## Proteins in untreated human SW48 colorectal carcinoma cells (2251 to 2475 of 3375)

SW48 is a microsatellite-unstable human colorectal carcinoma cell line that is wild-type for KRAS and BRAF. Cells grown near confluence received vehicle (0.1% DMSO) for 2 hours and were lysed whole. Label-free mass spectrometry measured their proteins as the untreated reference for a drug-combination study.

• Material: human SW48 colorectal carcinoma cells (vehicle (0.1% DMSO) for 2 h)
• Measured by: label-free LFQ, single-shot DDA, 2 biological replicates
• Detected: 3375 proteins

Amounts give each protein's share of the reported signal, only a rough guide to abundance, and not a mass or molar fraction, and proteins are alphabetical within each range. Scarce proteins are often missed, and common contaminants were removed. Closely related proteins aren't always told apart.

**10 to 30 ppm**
• AARS2 Alanine--tRNA ligase, mitochondrial
• ABR Active breakpoint cluster region-related protein
• ACOT13 Acyl-coenzyme A thioesterase 13
• ACOX1 Peroxisomal acyl-coenzyme A oxidase 1
• ACP2 Lysosomal acid phosphatase
• ACSF2 Medium-chain acyl-CoA ligase ACSF2, mitochondrial
• AGO2 Protein argonaute-2
• AGPAT5 1-acyl-sn-glycerol-3-phosphate acyltransferase epsilon
• AKAP8L A-kinase anchor protein 8-like
• ALDH6A1 Methylmalonate-semialdehyde/malonate-semialdehyde dehydrogenase [acylating], mitochondrial
• AMPD2 AMP deaminase 2
• ANK3 Ankyrin-3
• AP3S1 AP-3 complex subunit sigma-1
• APOOL MICOS complex subunit MIC27
• ARMT1 Damage-control phosphatase ARMT1
• ARPP19 cAMP-regulated phosphoprotein 19
• ASCC3 Activating signal cointegrator 1 complex subunit 3
• ASPSCR1 Tether containing UBX domain for GLUT4
• ATP5MF ATP synthase F(0) complex subunit f, mitochondrial
• ATP6V1H V-type proton ATPase subunit H
• BCL2L1 Bcl-2-like protein 1
• BDH1 D-beta-hydroxybutyrate dehydrogenase, mitochondrial
• C6orf132 Uncharacterized protein C6orf132
• CAMK2G Calcium/calmodulin-dependent protein kinase type II subunit gamma
• CARMIL1 F-actin-uncapping protein LRRC16A
• CCDC25 Coiled-coil domain-containing protein 25
• CCDC47 PAT complex subunit CCDC47
• CDKN2AIP CDKN2A-interacting protein
• CEBPB CCAAT/enhancer-binding protein beta
• CEP170B Centrosomal protein of 170 kDa protein B
• CHCHD6 MICOS complex subunit MIC25
• CHMP1A Charged multivesicular body protein 1a
• CLASP1 CLIP-associating protein 1
• CLASP2 CLIP-associating protein 2
• CLIP1 CAP-Gly domain-containing linker protein 1
• CLIP2 CAP-Gly domain-containing linker protein 2
• CMC1 COX assembly mitochondrial protein homolog
• COMMD3 COMM domain-containing protein 3
• CPSF2 Cleavage and polyadenylation specificity factor subunit 2
• CPT1A Carnitine O-palmitoyltransferase 1, liver isoform
• CUX1 Homeobox protein cut-like 1
• DAD1 Dolichyl-diphosphooligosaccharide--protein glycosyltransferase subunit DAD1
• DARS2 Aspartate--tRNA ligase, mitochondrial
• DDRGK1 DDRGK domain-containing protein 1
• DHCR7 7-dehydrocholesterol reductase
• DHX16 Pre-mRNA-splicing factor ATP-dependent RNA helicase DHX16
• DIDO1 Death-inducer obliterator 1
• DIMT1 Dimethyladenosine transferase
• DNAJC19 Mitochondrial import inner membrane translocase subunit TIM14
• DOHH Deoxyhypusine hydroxylase
• DPF2 Zinc finger protein ubi-d4
• DPP4 Dipeptidyl peptidase 4
• DPP9 Dipeptidyl peptidase 9
• DRAP1 Dr1-associated corepressor
• DRG2 Developmentally-regulated GTP-binding protein 2
• DUSP12 Dual specificity protein phosphatase 12
• DYNLT3 Dynein light chain Tctex-type 3
• EED Polycomb protein EED
• EMC2 ER membrane protein complex subunit 2
• ENDOD1 Endonuclease domain-containing 1 protein
• EPB41L1 Band 4.1-like protein 1
• ERLIN1 Erlin-1
• ESRP1 Epithelial splicing regulatory protein 1
• ESYT2 Extended synaptotagmin-2
• EVPL Envoplakin
• FAF1 FAS-associated factor 1
• FAM114A1 Protein NOXP20
• FAM114A2 Protein FAM114A2
• FAM83B Protein FAM83B
• FIS1 Mitochondrial fission 1 protein
• FKBP11 Peptidyl-prolyl cis-trans isomerase FKBP11
• FN1 Fibronectin
• GADD45GIP1 Large ribosomal subunit protein mL64
• GBA1 Lysosomal acid glucosylceramidase
• GCDH Glutaryl-CoA dehydrogenase, mitochondrial
• GEMIN4 Gem-associated protein 4
• GFM1 Elongation factor G, mitochondrial
• GINS4 DNA replication complex GINS protein SLD5
• GLYR1 Cytokine-like nuclear factor N-PAC
• GNPDA2 Glucosamine-6-phosphate deaminase 2
• GOLGB1 Golgin subfamily B member 1
• GOPC Golgi-associated PDZ and coiled-coil motif-containing protein
• GPATCH4 G patch domain-containing protein 4
• GPT2 Alanine aminotransferase 2
• GSK3A Glycogen synthase kinase-3 alpha
• GSTZ1 Maleylacetoacetate isomerase
• GTF2B Transcription initiation factor IIB
• GTF3C1 General transcription factor 3C polypeptide 1
• HACL1 2-hydroxyacyl-CoA lyase 1
• HEATR3 HEAT repeat-containing protein 3
• HMGCL Hydroxymethylglutaryl-CoA lyase, mitochondrial
• HPF1 Histone PARylation factor 1
• HSBP1 Heat shock factor-binding protein 1
• HSD17B8 (3R)-3-hydroxyacyl-CoA dehydrogenase
• HSPA2 Heat shock-related 70 kDa protein 2
• IFT25 Intraflagellar transport protein 25 homolog
• IGF2BP3 Insulin-like growth factor 2 mRNA-binding protein 3
• IMUP Immortalization up-regulated protein
• JUNB Transcription factor JunB
• KIF23 Kinesin-like protein KIF23
• LAMTOR2 Ragulator complex protein LAMTOR2
• LARP4 La-related protein 4
• LGALSL Galectin-related protein
• LLGL1 Lethal(2) giant larvae protein homolog 1
• LNPEP Leucyl-cystinyl aminopeptidase
• LRRC1 Leucine-rich repeat-containing protein 1
• LSG1 Large subunit GTPase 1 homolog
• LSS Lanosterol synthase
• LYN Tyrosine-protein kinase Lyn
• LZTFL1 Leucine zipper transcription factor-like protein 1
• MAP2K4 Dual specificity mitogen-activated protein kinase kinase 4
• MAPK3 Mitogen-activated protein kinase 3
• MCAT Malonyl-CoA-acyl carrier protein transacylase, mitochondrial
• MCU Calcium uniporter protein, mitochondrial
• MESD LRP chaperone MESD
• MGAT5 Alpha-1,6-mannosylglycoprotein 6-beta-N-acetylglucosaminyltransferase A
• MOB4 MOB-like protein phocein
• MRPL24 Large ribosomal subunit protein uL24m
• MRPL28 Large ribosomal subunit protein bL28m
• MRPL38 Large ribosomal subunit protein mL38
• MRPL41 Large ribosomal subunit protein mL41
• MRPL43 Large ribosomal subunit protein mL43
• MRPL44 Large ribosomal subunit protein mL44
• MRPL47 Large ribosomal subunit protein uL29m
• MRPL48 Large ribosomal subunit protein mL48
• MRPS25 Small ribosomal subunit protein mS25
• MRPS31 Small ribosomal subunit protein mS31
• MSRA Mitochondrial peptide methionine sulfoxide reductase
• MTX1 Metaxin-1
• MYO18A Unconventional myosin-XVIIIa
• NAA25 N-alpha-acetyltransferase 25, NatB auxiliary subunit
• NAGA Alpha-N-acetylgalactosaminidase
• NAXD ATP-dependent (S)-NAD(P)H-hydrate dehydratase
• NCAPG Condensin complex subunit 3
• NCDN Neurochondrin
• NDUFA7 NADH dehydrogenase [ubiquinone] 1 alpha subcomplex subunit 7
• NDUFAF2 NADH dehydrogenase [ubiquinone] 1 alpha subcomplex assembly factor 2
• NDUFB1 NADH dehydrogenase [ubiquinone] 1 beta subcomplex subunit 1
• NDUFB9 NADH dehydrogenase [ubiquinone] 1 beta subcomplex subunit 9
• NFU1 NFU1 iron-sulfur cluster scaffold homolog, mitochondrial
• NOL7 U3 small nucleolar RNA-associated protein NOL7
• NUBP1 Cytosolic Fe-S cluster assembly factor NUBP1
• NUMB Protein numb homolog
• NUP210 Nuclear pore membrane glycoprotein 210
• NUP58 Nucleoporin p58/p45
• OAS3 2'-5'-oligoadenylate synthase 3
• OGFOD1 Prolyl 3-hydroxylase OGFOD1
• OGT UDP-N-acetylglucosamine--peptide N-acetylglucosaminyltransferase 110 kDa subunit
• P4HA1 Prolyl 4-hydroxylase subunit alpha-1
• PAK4 Serine/threonine-protein kinase PAK 4
• PALS2 Protein PALS2
• PCBD1 Pterin-4-alpha-carbinolamine dehydratase
• PCID2 PCI domain-containing protein 2
• PCLAF PCNA-associated factor
• PFDN4 Prefoldin subunit 4
• PFKFB2 6-phosphofructo-2-kinase/fructose-2,6-bisphosphatase 2
• PKN2 Serine/threonine-protein kinase N2
• PLBD1 Phospholipase B-like 1
• PMVK Phosphomevalonate kinase
• PNO1 RNA-binding protein PNO1
• PPAN Suppressor of SWI4 1 homolog
• PPCS Phosphopantothenate--cysteine ligase
• PPP2R5E Serine/threonine-protein phosphatase 2A 56 kDa regulatory subunit epsilon isoform
• PPP4R1 Serine/threonine-protein phosphatase 4 regulatory subunit 1
• PRKAA1 5'-AMP-activated protein kinase catalytic subunit alpha-1
• PRKCI Protein kinase C iota type
• PRMT3 Protein arginine N-methyltransferase 3
• PRPF38B Pre-mRNA-splicing factor 38B
• PRPSAP2 Phosphoribosyl pyrophosphate synthase-associated protein 2
• PSME3IP1 PSME3-interacting protein
• PSMG1 Proteasome assembly chaperone 1
• PTGFRN Prostaglandin F2 receptor negative regulator
• PTPN12 Tyrosine-protein phosphatase non-receptor type 12
• PURB Transcriptional regulator protein Pur-beta
• PYCR3 Pyrroline-5-carboxylate reductase 3
• QTRT1 Queuine tRNA-ribosyltransferase catalytic subunit 1
• RAB1A Ras-related protein Rab-1A
• RAB3D Ras-related protein Rab-3D
• RACGAP1 Rac GTPase-activating protein 1
• RAMAC RNA guanine-N7 methyltransferase activating subunit
• RBM15 RNA-binding protein 15
• RBM26 RNA-binding protein 26
• RBM27 RNA-binding protein 27
• REPS1 RalBP1-associated Eps domain-containing protein 1
• RING1 E3 ubiquitin-protein ligase RING1
• RSL24D1 Probable ribosome biogenesis protein RLP24
• RSRC2 Arginine/serine-rich coiled-coil protein 2
• RSU1 Ras suppressor protein 1
• RTCA RNA 3'-terminal phosphate cyclase
• SLC29A1 Equilibrative nucleoside transporter 1
• SLC4A2 Anion exchange protein 2
• SMN1 Survival motor neuron protein
• SPINT2 Kunitz-type protease inhibitor 2
• SPTLC1 Serine palmitoyltransferase 1
• SRP19 Signal recognition particle 19 kDa protein
• STAMBP STAM-binding protein
• STX4 Syntaxin-4
• SURF4 Surfeit locus protein 4
• SYNJ2BP Synaptojanin-2-binding protein
• TCF25 Ribosome quality control complex subunit TCF25
• TERF2IP Telomeric repeat-binding factor 2-interacting protein 1
• TIMM10 Mitochondrial import inner membrane translocase subunit Tim10
• TMED3 Transmembrane emp24 domain-containing protein 3
• TNPO2 Transportin-2
• TOM1 Target of Myb1 membrane trafficking protein
• TPMT Thiopurine S-methyltransferase
• TRIM16/TRIM16L Tripartite motif-containing protein 16
• TRIM47 E3 ubiquitin-protein ligase TRIM47
• TRIP11 Thyroid receptor-interacting protein 11
• TRMT1L tRNA (guanine(27)-N(2))-dimethyltransferase
• TSG101 Tumor susceptibility gene 101 protein
• TUBGCP2 Gamma-tubulin complex component 2
• TXNRD2 Thioredoxin reductase 2, mitochondrial
• UBFD1 Ubiquitin domain-containing protein UBFD1
• UBL5 Ubiquitin-like protein 5
• UBR5 E3 ubiquitin-protein ligase UBR5
• UBXN4 UBX domain-containing protein 4
• UNG Uracil-DNA glycosylase
• UTP6 U3 small nucleolar RNA-associated protein 6 homolog
• VARS2 Valine--tRNA ligase, mitochondrial
• VPS37B Vacuolar protein sorting-associated protein 37B
• WAPL Wings apart-like protein homolog
• WASHC2A/WASHC2C WASH complex subunit 2A
• WDR48 WD repeat-containing protein 48
• ZPR1 Zinc finger protein ZPR1